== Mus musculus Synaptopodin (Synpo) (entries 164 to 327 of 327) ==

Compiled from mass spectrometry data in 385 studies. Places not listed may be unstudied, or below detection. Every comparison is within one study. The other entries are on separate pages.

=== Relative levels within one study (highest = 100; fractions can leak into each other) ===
* cerebral cortex 100, hippocampus 78, cerebellum 9
* brain 100, kidney 31, liver 22
* heart 100, skeletal muscle 99, brain 88, kidney 18, down to gonadal adipose tissue 7
* sciatic nerve 100, paw skin 60, dorsal root ganglion 44, dorsal spinal cord 40
* frontal cortex 100, hippocampus 63, olfactory bulb 51, striatum 27, down to cerebellum 3

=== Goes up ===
* aorta of Ldlr-deficient mice | high-fat diet vs regular chow diet, 3 months | 2.1x (n=4)
* cytoplasmic fraction of bone marrow cells from INR leukemic mice co-cultured with bone marrow endothelial cells | Compound 27 Elovl1 inhibitor (5 days) vs vehicle | 2x (n=3)
* brain of mice | aged vs postnatal day 25 | 16x (n=3)
* brain of C57BL/6J mice | 4 weeks vs 1 week of age | 10x (n=9)
* primary CD4+ T cells from mice transduced with a Foxk1 vector vs primary CD4+ T cells from mice transduced with an empty vector | FOXK1 overexpression vs empty vector, both activated with CD3/CD28 for 24 h | 2.2x (n=4)
* primary CD4+ T cells from mice transduced with a Foxk1 vector vs primary CD4+ T cells from mice transduced with an empty vector | FOXK1 overexpression vs empty vector, both activated with CD3/CD28 for 48 h | 2.3x (n=4)
* mouse EPP2 pancreatic cancer cells with doxycycline-induced Cas9 | Elp3 knockout vs control, both DMSO | 2.8x (n=5)
* mouse EPP2 pancreatic cancer cells with doxycycline-induced Cas9 | 50 nM rapamycin (40 h) vs DMSO in control cells | 3.6x (n=5)
* mouse EPP2 pancreatic cancer cells with doxycycline-induced Cas9 | Ctu1 knockout vs control, both with 50 nM rapamycin | 2.6x (n=5)
* mouse EPP2 pancreatic cancer cells with doxycycline-induced Cas9 | Elp3 knockout vs control, both with 50 nM rapamycin | 2.7x (n=5); this study has 2 more such comparisons
* forepaws of mice | RDEB vs wild type, 3-4 weeks old | quantified only in RDEB 4 wk (n=3)
* hearts of 26-day-old Bud23 fl/fl mice | Bud23 knockout (Mck-Cre) vs Cre-negative littermate control | quantified only in Bud23 knockout (n=3)
* primary hepatocytes isolated from mouse liver, cultured | Lrrc58 siRNA B vs scramble siRNA | 1.3x (n=5)
* hippocampus of mice | 18 months vs 3 months old, wild type | 1.4x (n=4)
* liver of mice | CDAHFD vs regular chow | 1.6x (n=6)
* liver of male C57BL/6 mice | CCl4 vs olive oil control | 1.9x (n=3)
* liver of mice | advanced NASH (fibrotic) vs normal | 1.9x (n=8)
* liver of mice | high-fat diet vs normal chow diet | 1.5x (n=8)
* quiescent primary lung fibroblasts from mice, grown to confluence in culture | 32 °C vs 37 °C, both in 350 mOsm/l medium | 1.5x (n=2)
* oocytes isolated from mouse ovaries | postnatal day 15 vs day 10 | 4.9x (n=6)
* superior mesenteric artery of 14-week-old mice | smooth muscle-specific LRP1 knockout vs wild type | 1.6x (n=4)

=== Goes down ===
* blastocysts from C57BL/6J female x PWK/PhJ male mice, cultured in vitro from 8-cell embryos vs full-grown oocytes of C57BL/6J female mice | blastocyst vs full-grown oocyte | quantified only in Full-grown oocyte (n=2)
* EpCAM+ colonic epithelial cells sorted from distal colon of C57BL/6 mice | wild-type C. rodentium-attached cells (6 dpi) vs uninfected | 2.1x (n=3)
* EpCAM+ colonic epithelial cells sorted from distal colon of C57BL/6 mice | CRM12 C. rodentium-attached cells (6 dpi) vs uninfected | 2x (n=3)
* primary cortical neurons cultured from E16.5 C57BL/6 mouse embryos | NMDA-induced chemical LTD vs untreated | 1.7x (n=4)
* cultured dorsal root ganglion explants of adult wild-type mice | oxaliplatin (50 uM, 48 h) vs vehicle | 1.8x (n=4)
* cultured dorsal root ganglion explants of adult wild-type mice | oxaliplatin (25 uM, 48 h) vs vehicle | 1.8x (n=4)
* mouse embryonic fibroblasts and early iPSC colonies during reprogramming with Yamanaka factors | day 3 vs day 0 of reprogramming, wild-type | 3.1x (n=3)
* mouse embryonic fibroblasts and early iPSC colonies during reprogramming with Yamanaka factors | day 3 vs day 0 of reprogramming, CYLD-deficient | 2.1x (n=3)
* epididymal visceral white adipose tissue of mice | 4 weeks high-fat diet then 4 weeks chow vs 8 weeks regular chow | 3.1x (n=5)
* gastrocnemius muscle of adult male mice | COX10 knockout vs wild type | 2x (n=3)
* intestinal epithelial cells isolated from the colon of mice | wild-type Citrobacter rodentium infection vs uninfected | 1.4x (n=2)
* mouse embryonic fibroblast (MEF) cells | osmotic stress (sucrose 450 mosm/L, 24 h) vs control medium, both mock transfected | 3.8x (n=5)
* mouse embryonic fibroblast (MEF) cells | osmotic stress (sucrose 450 mosm/L, 24 h) vs control medium, both Bpgm knockdown | 4.9x (n=5)
* oocyte-like cells (mini-oocytes) induced in culture from mouse embryonic stem cells vs fully grown oocytes collected from ovaries of mice | 4F mini-oocytes (day 21) vs in vivo fully grown oocytes | quantified only in In vivo oocytes (n=3)
* oocyte-like cells (mini-oocytes) induced in culture from mouse embryonic stem cells vs fully grown oocytes collected from ovaries of mice | 8F mini-oocytes (day 21) vs in vivo fully grown oocytes | quantified only in In vivo oocytes (n=3)
* primary hepatocytes isolated from liver of adult male C57BL/6NTac mice and 2D-cultured vs liver of adult male C57BL/6NTac mice | 24 h 2D culture of primary hepatocytes vs whole liver | 2.3x (n=8)
* striatum of mice | R6/2 vs non-carrier, both with astrocyte-targeted ZFP | 3.2x (n=3)

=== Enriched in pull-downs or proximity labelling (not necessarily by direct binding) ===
* pull-downs with anti-gephyrin or control binders from cortex and hippocampus lysates of adult C57BL/6J mice vs pull-downs with control IgG from cortex and hippocampus lysates of adult C57BL/6J mice | anti-gephyrin antibody 3B11 pull-down vs control IgG pull-down | 2.8x (n=3, technical repeats)
* streptavidin pull-downs from brainstem of adult mice | TH-Cre;Rosa26-TurboID biotinylated-protein pull-down vs wild-type without TurboID | quantified only in TurboID mice (n=3)
* streptavidin pull-downs from cortex of adult mice | Aldh1l1-TurboID astrocyte pull-down vs no-TurboID control pull-down | 3.6x (n=5)
* biotin-phenol proximity-labeled streptavidin pull-downs from AAV-infected primary mouse cortical neurons | APEX2-CDK3 proximity labeling vs control AAV | 5.1x (n=3)
* anti-GR ChIP pull-downs from mouse embryonic fibroblasts | anti-GR pull-down vs IgG pull-down, in wild-type cells | quantified only in wild-type GR (n=3)
* streptavidin pull-downs of biotinylated proteins from mouse im-PSC-C2 pancreatic fibroblasts | BirA*-PDLIM5 proximity labelling vs BirA* control | quantified only in PDLIM5 bait (n=3)
* streptavidin pull-downs of biotinylated proteins from mouse im-PSC-C2 pancreatic fibroblasts | BirA*-palladin proximity labelling vs BirA* control | quantified only in Palladin bait (n=3)
* streptavidin pull-downs from somatosensory cortex of Tlx3-Cre mice (layer 5 IT neurons) | PSD-targeted TurboID vs no TurboID | 9.6x (n=2)
* streptavidin pull-downs from somatosensory cortex of Sim1-Cre mice (layer 5 PT neurons) | PSD-targeted TurboID vs no TurboID | 10x (n=2)

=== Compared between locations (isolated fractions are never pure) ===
* Mus musculus | isolated brain endothelial cells vs full brain tissue | 200x lower (n=4)
* Mus musculus synaptic membranes | cerebellum vs hippocampus, males | 36x lower (n=4)
* Mus musculus | cerebellum vs frontal cortex | 37x lower (n=8)
* Mus musculus | hippocampus vs cerebral cortex | 1.6x lower (n=16)
* Mus musculus | kidney vs brain | 3.3x lower (n=2)
* Mus musculus nuclear extract | kidney vs liver, ZT4 | 4.8x higher (n=3)
* Mus musculus nuclear extract | kidney vs liver, ZT7 | 7.5x higher (n=3)
* Mus musculus nuclear extract | kidney vs liver, ZT10 | 3.7x higher (n=3)
* Mus musculus | abscess vs cortex, 4 days post infection | 2.8x lower (n=3)
* Mus musculus | liver vs brain | 3.3x lower (n=2)
* Mus musculus | liver vs brain | 4.6x lower (n=2)
* Mus musculus nuclear extract | lung vs liver, ZT7 | 4.9x higher (n=3)
* Mus musculus nuclear extract | lung vs liver, ZT10 | 8.3x higher (n=3)
* Mus musculus | mesangial cells vs endothelial cells | 3.9x higher (n=5)
* Mus musculus | podocytes vs endothelial cells | 49x higher (n=5)
* myosin-heavy-chain-immunolabeled, laser-microdissected skeletal muscle fibers from soleus and tibialis anterior of wild-type mice | type IIb vs type I fibers | 8.2x lower (n=15)
* myosin-heavy-chain-immunolabeled, laser-microdissected skeletal muscle fibers from soleus and tibialis anterior of wild-type mice | type IIx vs type I fibers | 6.6x lower (n=13)
* soleus muscle of mice, dissected into parts | tendon vs central muscle | 3.9x lower (n=4)
* soleus muscle of mice, dissected into parts | tendon vs muscle-tendon junction | 2.7x lower (n=4)

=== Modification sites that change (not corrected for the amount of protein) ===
* S118 phosphorylation (Q8CC35): mouse 3T3-L1 adipocytes differentiated in culture | dexamethasone vs untreated, both insulin-stimulated | 4.1x lower (n=4)
* S118 phosphorylation (Q8CC35): mouse 3T3-L1 adipocytes differentiated in culture | TNF vs untreated, both insulin-stimulated | 3.4x higher (n=4)
* S118 phosphorylation (Q8CC35): mouse 3T3-L1 adipocytes differentiated in culture | dexamethasone vs untreated, both unstimulated | 4x lower (n=4)
* S118 phosphorylation (Q8CC35): quiescent primary lung fibroblasts from mice, grown to confluence in culture | 32 °C vs 37 °C, both in 350 mOsm/l medium | 1.4x higher (n=2)
* S118 phosphorylation (Q8CC35): mouse NIH3T3 cell clones stably expressing human Erk1 | day 3 vs day 1 after plating, Erk1 R84H | 5.8x lower (n=3)
* S134 phosphorylation (Q8CC35): 3T3-L1 adipocytes differentiated in culture from fibroblasts | insulin stimulation vs no insulin, both untreated | 1.8x lower (n=4)
* S134 phosphorylation (Q8CC35): mouse 3T3-L1 adipocytes differentiated in culture | dexamethasone vs untreated, both insulin-stimulated | 3x lower (n=4)
* S134 phosphorylation (Q8CC35): mouse 3T3-L1 adipocytes differentiated in culture | TNF vs untreated, both insulin-stimulated | 2.3x higher (n=4)
* S134 phosphorylation (Q8CC35): mouse 3T3-L1 adipocytes differentiated in culture | dexamethasone vs untreated, both unstimulated | 2.8x lower (n=4)
* S134 phosphorylation (Q8CC35): mouse 3T3-L1 adipocytes differentiated in culture | TNF vs untreated, both unstimulated | 2.2x higher (n=4)
* S134 phosphorylation (Q8CC35): hippocampus of adult male C57BL/6N mice | pilocarpine-induced status epilepticus vs mock treatment, both 24 h after, diazepam given to both | 1.8x higher (n=4)
* S134 phosphorylation (Q8CC35): quiescent primary lung fibroblasts from mice, grown to confluence in culture | 32 °C vs 37 °C, both in 350 mOsm/l medium | 1.4x higher (n=2)
* S134 phosphorylation (Q8CC35): mouse NIH3T3 cell clones stably expressing human Erk1 | day 3 vs day 1 after plating, Erk1 R84H | 3.7x lower (n=3)
* S134 phosphorylation (Q8CC35): mouse NIH3T3 cell clones stably expressing human Erk1 | BVD-523 vs no inhibitor, Erk1 R84S, day 3 | 3.2x lower (n=3)
* S202 phosphorylation (Q8CC35): mouse 3T3-L1 adipocytes differentiated in culture | dexamethasone vs untreated, both insulin-stimulated | 3.3x lower (n=4)
* S202 phosphorylation (Q8CC35): mouse 3T3-L1 adipocytes differentiated in culture | TNF vs untreated, both insulin-stimulated | 2.3x higher (n=4)
* S202 phosphorylation (Q8CC35): mouse 3T3-L1 adipocytes differentiated in culture | dexamethasone vs untreated, both unstimulated | 2.2x lower (n=4)
* S202 phosphorylation (Q8CC35): mouse 3T3-L1 adipocytes differentiated in culture | TNF vs untreated, both unstimulated | 2.6x higher (n=4)
* S211 phosphorylation (Q8CC35): mouse 3T3-L1 adipocytes differentiated in culture | dexamethasone vs untreated, both insulin-stimulated | 5x lower (n=4)
* S216 phosphorylation (Q8CC35): mouse 3T3-L1 adipocytes differentiated in culture | TNF vs untreated, both insulin-stimulated | 2.2x higher (n=4)
* S216 phosphorylation (Q8CC35): mouse 3T3-L1 adipocytes differentiated in culture | TNF vs untreated, both unstimulated | 2.3x higher (n=4)
* S218 phosphorylation (Q8CC35): mouse 3T3-L1 adipocytes differentiated in culture | chronic insulin vs untreated, both insulin-stimulated | 3.3x higher (n=4)
* S218 phosphorylation (Q8CC35): mouse 3T3-L1 adipocytes differentiated in culture | dexamethasone vs untreated, both insulin-stimulated | 13x lower (n=4)
* S218 phosphorylation (Q8CC35): mouse 3T3-L1 adipocytes differentiated in culture | dexamethasone vs untreated, both unstimulated | 4.9x lower (n=4)
* S222 phosphorylation (Q8CC35): mouse 3T3-L1 adipocytes differentiated in culture | TNF vs untreated, both insulin-stimulated | 2.7x higher (n=4)
* S222 phosphorylation (Q8CC35): mouse 3T3-L1 adipocytes differentiated in culture | dexamethasone vs untreated, both unstimulated | 4.4x lower (n=4)
* S227 and/or S230 phosphorylation (Q8CC35): mouse 3T3-L1 adipocytes differentiated in culture | chronic insulin vs untreated, both insulin-stimulated | 1.6x higher (n=4)
* S227 and/or S230 phosphorylation (Q8CC35): mouse 3T3-L1 adipocytes differentiated in culture | dexamethasone vs untreated, both insulin-stimulated | 7.8x lower (n=4)
* S227 and/or S230 phosphorylation (Q8CC35): mouse 3T3-L1 adipocytes differentiated in culture | TNF vs untreated, both insulin-stimulated | 2.2x higher (n=4)
* S227 and/or S230 phosphorylation (Q8CC35): mouse 3T3-L1 adipocytes differentiated in culture | dexamethasone vs untreated, both unstimulated | 5.6x lower (n=4)
* S227 and/or S230 phosphorylation (Q8CC35): mouse 3T3-L1 adipocytes differentiated in culture | TNF vs untreated, both unstimulated | 2.2x higher (n=4)
* S258 phosphorylation (Q8CC35): mouse 3T3-L1 adipocytes differentiated in culture | dexamethasone vs untreated, both unstimulated | 5.8x lower (n=4)
* S375 phosphorylation (Q8CC35): mouse 3T3-L1 adipocytes differentiated in culture | dexamethasone vs untreated, both insulin-stimulated | 2.8x lower (n=4)
* S375 phosphorylation (Q8CC35): mouse 3T3-L1 adipocytes differentiated in culture | TNF vs untreated, both insulin-stimulated | 2.2x higher (n=4)
* S375 phosphorylation (Q8CC35): mouse 3T3-L1 adipocytes differentiated in culture | dexamethasone vs untreated, both unstimulated | 3.2x lower (n=4)
* S375 phosphorylation (Q8CC35): mouse 3T3-L1 adipocytes differentiated in culture | TNF vs untreated, both unstimulated | 1.9x higher (n=4)
* S488 phosphorylation (Q8CC35): mouse 3T3-L1 adipocytes differentiated in culture | TNF vs untreated, both insulin-stimulated | 1.9x higher (n=4)
* S488 phosphorylation (Q8CC35): mouse 3T3-L1 adipocytes differentiated in culture | TNF vs untreated, both unstimulated | 1.8x higher (n=4)
* S488 phosphorylation (Q8CC35): cultured hippocampal neurons from mouse embryos (DIV21) | high KCl (56 mM, 5 min) vs low KCl (5.6 mM, 5 min) | 2.4x lower (n=4)
* S488 phosphorylation (Q8CC35): muscle bundles of mice | compound 258 (2 h) vs vehicle (2 h) | 2.4x lower (n=5)
* S488 phosphorylation (Q8CC35): muscle bundles of mice | compound 258 (30 min) vs vehicle (30 min) | 2.3x lower (n=5)
* S512 phosphorylation (Q8CC35): ULK1/ULK2 double knockout mouse embryonic fibroblasts | HBSS starvation (1 h) vs fed DMEM, in ULK1-re-expressing cells | 1.7x higher (n=5)
* S512 phosphorylation (Q8CC35): left ventricle tissue of adult mice | enalapril and metoprolol vs saline, in sham-operated mice | 2.6x higher (n=6)
* S512 phosphorylation (Q8CC35): cultured hippocampal neurons from mouse embryos (DIV21) | high KCl (56 mM, 5 min) vs low KCl (5.6 mM, 5 min) | 3.1x lower (n=4)
* S512 phosphorylation (Q8CC35): muscle bundles of mice | compound 258 (2 h) vs vehicle (2 h) | 1.7x lower (n=5)
* S523 phosphorylation (Q8CC35): left ventricle tissue of adult mice | enalapril and metoprolol vs saline, in sham-operated mice | 3.5x higher (n=6)
* S535 phosphorylation (Q8CC35): mouse NIH3T3 cell clones stably expressing human Erk1 | day 3 vs day 1 after plating, Erk1 R84H | 3.5x lower (n=3)
* S535 phosphorylation (Q8CC35): mouse NIH3T3 cell clones stably expressing human Erk1 | BVD-523 vs no inhibitor, Erk1 R84S, day 3 | 4.3x lower (n=3)
* S535 phosphorylation (Q8CC35): mouse NMuMG mammary epithelial cells stably expressing the indicated construct | full-length Fgfr2 overexpression vs GFP | 2x higher (n=4)
* S567 phosphorylation (Q8CC35): hippocampus of adult male C57BL/6N mice | pilocarpine-induced status epilepticus vs mock treatment, both 4 h after, diazepam given to both | 1.6x higher (n=4)
* S567 phosphorylation (Q8CC35): quiescent primary lung fibroblasts from mice, grown to confluence in culture | 32 °C vs 37 °C, both in 350 mOsm/l medium | 1.7x higher (n=2)
* S567 phosphorylation (Q8CC35): mouse NMuMG mammary epithelial cells stably expressing the indicated construct | full-length Fgfr2 overexpression vs GFP | 2.1x higher (n=4)
* S567 phosphorylation (Q8CC35): mouse NMuMG mammary epithelial cells stably expressing the indicated construct | Fgfr2 lacking exon 18 vs full-length Fgfr2 | 2.1x lower (n=4)
* S672 phosphorylation (Q8CC35): quiescent primary lung fibroblasts from mice, grown to confluence in culture | 32 °C vs 37 °C, both in 350 mOsm/l medium | 1.8x higher (n=2)
* S672 phosphorylation (Q8CC35): mouse NMuMG mammary epithelial cells stably expressing the indicated construct | full-length Fgfr2 overexpression vs GFP | 2.7x higher (n=4)
* S763 phosphorylation (Q8CC35): mouse 3T3-L1 adipocytes differentiated in culture | TNF vs untreated, both unstimulated | 4.5x lower (n=4)
* S765 phosphorylation (Q8CC35): mouse 3T3-L1 adipocytes differentiated in culture | TNF vs untreated, both insulin-stimulated | 2x higher (n=4)
* S765 phosphorylation (Q8CC35): mouse 3T3-L1 adipocytes differentiated in culture | dexamethasone vs untreated, both unstimulated | 3.5x lower (n=4)
* S765 phosphorylation (Q8CC35): mouse 3T3-L1 adipocytes differentiated in culture | TNF vs untreated, both unstimulated | 1.9x higher (n=4)
* S765 phosphorylation (Q8CC35): cultured hippocampal neurons from mouse embryos (DIV21) | high KCl (56 mM, 5 min) vs low KCl (5.6 mM, 5 min) | 2.7x lower (n=4)
* S765 phosphorylation (Q8CC35): quiescent primary lung fibroblasts from mice, grown to confluence in culture | 32 °C vs 37 °C, both in 350 mOsm/l medium | 2.5x higher (n=2)
* S765 phosphorylation (Q8CC35): mouse NIH3T3 cell clones stably expressing human Erk1 | day 3 vs day 1 after plating, Erk1 R84H | 2.8x lower (n=3)
* S765 and/or T769 phosphorylation (Q8CC35): mouse NMuMG mammary epithelial cells stably expressing the indicated construct | Fgfr2 lacking exon 18 vs full-length Fgfr2 | quantified only in Fgfr2-FL (n=4)
* S805 phosphorylation (Q8CC35): mouse 3T3-L1 adipocytes differentiated in culture | TNF vs untreated, both insulin-stimulated | 3.9x higher (n=4)
* S805 phosphorylation (Q8CC35): mouse 3T3-L1 adipocytes differentiated in culture | TNF vs untreated, both unstimulated | 3.6x higher (n=4)
* S805 phosphorylation (Q8CC35): mouse NIH3T3 cell clones stably expressing human Erk1 | day 3 vs day 1 after plating, Erk1 R84H | 5.2x lower (n=3)
* S805 phosphorylation (Q8CC35): mouse NIH3T3 cell clones stably expressing human Erk1 | day 3 vs day 1 after plating, Erk1 R84S | 3.8x lower (n=3)
* S833 phosphorylation (Q8CC35): mouse 3T3-L1 adipocytes differentiated in culture | dexamethasone vs untreated, both unstimulated | 3x lower (n=4)
* S833 phosphorylation (Q8CC35): quiescent primary lung fibroblasts from mice, grown to confluence in culture | 32 °C vs 37 °C, both in 350 mOsm/l medium | 1.9x higher (n=2)
* S833 phosphorylation (Q8CC35): mouse NMuMG mammary epithelial cells stably expressing the indicated construct | full-length Fgfr2 overexpression vs GFP | 2.1x higher (n=4)
* S833 phosphorylation (Q8CC35): mouse NMuMG mammary epithelial cells stably expressing the indicated construct | Fgfr2 lacking exon 18 vs full-length Fgfr2 | 2.3x lower (n=4)
* S838 phosphorylation (Q8CC35): mouse 3T3-L1 adipocytes differentiated in culture | dexamethasone vs untreated, both insulin-stimulated | 3x lower (n=4)
* S838 phosphorylation (Q8CC35): mouse 3T3-L1 adipocytes differentiated in culture | TNF vs untreated, both insulin-stimulated | 2.1x higher (n=4)
* S838 phosphorylation (Q8CC35): mouse 3T3-L1 adipocytes differentiated in culture | dexamethasone vs untreated, both unstimulated | 2.9x lower (n=4)
* S838 phosphorylation (Q8CC35): mouse 3T3-L1 adipocytes differentiated in culture | TNF vs untreated, both unstimulated | 2.5x higher (n=4)
* S839 phosphorylation (Q8CC35): mouse 3T3-L1 adipocytes differentiated in culture | dexamethasone vs untreated, both insulin-stimulated | 3.2x lower (n=4)
* S839 phosphorylation (Q8CC35): hippocampus of adult male C57BL/6N mice | pilocarpine-induced status epilepticus vs mock treatment, both 4 h after, diazepam given to both | 1.3x higher (n=4)
* S854 phosphorylation (Q8CC35): left ventricle tissue of adult mice | enalapril and metoprolol vs saline, in sham-operated mice | 1.9x higher (n=6)
* S854 phosphorylation (Q8CC35): cultured hippocampal neurons from mouse embryos (DIV21) | high KCl (56 mM, 5 min) vs low KCl (5.6 mM, 5 min) | 2.1x lower (n=4)
* S882 phosphorylation (Q8CC35): hippocampus of adult male C57BL/6N mice | pilocarpine-induced status epilepticus vs mock treatment, both 4 h after, diazepam given to both | 1.5x higher (n=4)
* S882 phosphorylation (Q8CC35): quiescent primary lung fibroblasts from mice, grown to confluence in culture | 32 °C vs 37 °C, both in 350 mOsm/l medium | 1.4x higher (n=2)
* S893 phosphorylation (Q8CC35): cultured hippocampal neurons from mouse embryos (DIV21) | high KCl (56 mM, 5 min) vs low KCl (5.6 mM, 5 min) | 1.4x lower (n=4)
* S909 phosphorylation (Q8CC35): isolated pancreatic islets of mice | norepinephrine (30 min) vs untreated | 1.6x lower (n=3)
* T215 phosphorylation (Q8CC35): mouse 3T3-L1 adipocytes differentiated in culture | dexamethasone vs untreated, both insulin-stimulated | 4.3x lower (n=4)
* T215 phosphorylation (Q8CC35): mouse 3T3-L1 adipocytes differentiated in culture | TNF vs untreated, both insulin-stimulated | 3.6x higher (n=4)
* T215 phosphorylation (Q8CC35): mouse 3T3-L1 adipocytes differentiated in culture | dexamethasone vs untreated, both unstimulated | 4.8x lower (n=4)
* T547 phosphorylation (Q8CC35): mouse 3T3-L1 adipocytes differentiated in culture | insulin (100 nM, 10 min) vs no insulin, in TNF-treated cells | 2.3x lower (n=4)
* T547 phosphorylation (Q8CC35): left ventricle tissue of adult mice | enalapril and metoprolol vs saline, in sham-operated mice | 2x higher (n=6)
* T69 phosphorylation (Q8CC35): quiescent primary lung fibroblasts from mice, grown to confluence in culture | 32 °C vs 37 °C, both in 350 mOsm/l medium | 1.7x higher (n=2)
* T769 phosphorylation (Q8CC35): mouse 3T3-L1 adipocytes differentiated in culture | TNF vs untreated, both insulin-stimulated | 2.7x higher (n=4)
* T769 phosphorylation (Q8CC35): quiescent primary lung fibroblasts from mice, grown to confluence in culture | 32 °C vs 37 °C, both in 350 mOsm/l medium | 2.6x higher (n=2)
* T879 phosphorylation (Q8CC35): hippocampus of adult male C57BL/6N mice | pilocarpine-induced status epilepticus vs mock treatment, both 4 h after, diazepam given to both | 1.3x higher (n=4)
* Y571 phosphorylation (Q8CC35): mouse 3T3-L1 adipocytes differentiated in culture | dexamethasone vs untreated, both insulin-stimulated | 3.6x lower (n=4)